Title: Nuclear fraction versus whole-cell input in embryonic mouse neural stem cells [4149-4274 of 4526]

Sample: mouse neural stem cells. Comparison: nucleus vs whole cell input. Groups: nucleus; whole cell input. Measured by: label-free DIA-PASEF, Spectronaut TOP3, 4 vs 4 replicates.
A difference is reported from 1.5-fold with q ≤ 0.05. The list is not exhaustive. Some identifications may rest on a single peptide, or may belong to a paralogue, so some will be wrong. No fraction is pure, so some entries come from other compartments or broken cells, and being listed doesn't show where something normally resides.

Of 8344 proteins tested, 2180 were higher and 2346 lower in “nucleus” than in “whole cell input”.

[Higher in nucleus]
- Elavl2: 1.6×
- Ptpn13: 1.6×
- Cluap1: 1.6×
- Skil: 1.6×
- Cspg4: 1.6×
- Eme1: 1.6×
- Gnaz: 1.6×
- Slc39a11: 1.6×
- Nlgn3: 1.6×
- Rbm12b2: 1.6×
- Srsf6: 1.6×
- Zfp41: 1.6×
- Cep41: 1.6×
- Sufu: 1.6×
- Filip1: 1.6×
- Rpl38: 1.6×
- Ecm1: 1.6×
- Dpp6: 1.6×
- Rpusd3: 1.6×
- Exosc9: 1.6×
- Ccdc12: 1.6×
- Ctnnd1: 1.6×
- Dpp7: 1.6×
- Traf3ip1: 1.6×
- Sgo2a: 1.6×
- Klhl12: 1.6×
- Them6: 1.6×
- Grk6: 1.6×
- Pdk3: 1.6×
- Ckap4: 1.6×
- Crb2: 1.6×
- Mtres1: 1.6×
- Robo2: 1.6×
- Thra: 1.6×
- Des: 1.6×
- Grk5: 1.6×
- Hmgb3: 1.6×
- Cep57: 1.6×
- Dhrs13: 1.6×
- Myorg: 1.6×
- Klf12: 1.6×
- Dgke: 1.6×
- Recql: 1.6×
- Khdc4: 1.6×
- Ap2a1: 1.6×
- Cenps: 1.6×
- Zc3h12c: 1.6×
- Creb5: 1.6×
- Phb1: 1.6×
- Neurog1: 1.6×
- Hif1a: 1.6×
- Trim27: 1.6×
- Tmem68: 1.6×
- Ncor2: 1.6×
- Cadm3: 1.6×
- Nmnat1: 1.6×
- Hip1: 1.6×
- Ptprg: 1.6×
- Nsun5: 1.5×
- Atp1b3: 1.5×
- Plcb3: 1.5×
- Gas1: 1.5×
- Ogt: 1.5×

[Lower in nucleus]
- Sdhc: 1.7×
- Apbb2: 1.7×
- Stk4: 1.7×
- Sars2: 1.7×
- Suclg1: 1.7×
- Rab3ip: 1.7×
- Sgtb: 1.7×
- Gpx4: 1.7×
- Tcf25: 1.7×
- Napa: 1.7×
- Rpl19: 1.7×
- Eri1: 1.7×
- Xrcc4: 1.7×
- Cast: 1.7×
- Igf2bp2: 1.7×
- Hmces: 1.7×
- Ifrd1: 1.7×
- Aggf1: 1.7×
- Mex3d: 1.7×
- Bag4: 1.7×
- Mmadhc: 1.7×
- Wdr6: 1.7×
- Upf2: 1.7×
- Exoc8: 1.7×
- Wdr91: 1.7×
- Twf2: 1.7×
- Hspa8: 1.7×
- Eif5b: 1.7×
- Xrcc5: 1.7×
- Wdr45: 1.7×
- Sclt1: 1.7×
- Lama2: 1.7×
- Myh9: 1.7×
- Mlst8: 1.7×
- Snx27: 1.7×
- Cacul1: 1.7×
- Xrn1: 1.7×
- Lrch3: 1.7×
- Abhd11: 1.7×
- Skp2: 1.7×
- Gsk3a: 1.7×
- Mycbp: 1.7×
- Plekhf1: 1.7×
- Larp4b: 1.7×
- Snx24: 1.7×
- Sdf4: 1.7×
- Vps16: 1.7×
- Srp9: 1.7×
- Exoc7: 1.7×
- Stk38l: 1.7×
- Tcaf1: 1.7×
- Ksr1: 1.7×
- Rbms2: 1.7×
- Cblb: 1.7×
- Scd2: 1.7×
- Klhl1: 1.7×
- Atrip: 1.7×
- Ddx19a: 1.7×
- Ap3m2: 1.7×
- Gcfc2: 1.7×
- Vps13c: 1.7×
- Stn1: 1.7×
- Ago1: 1.7×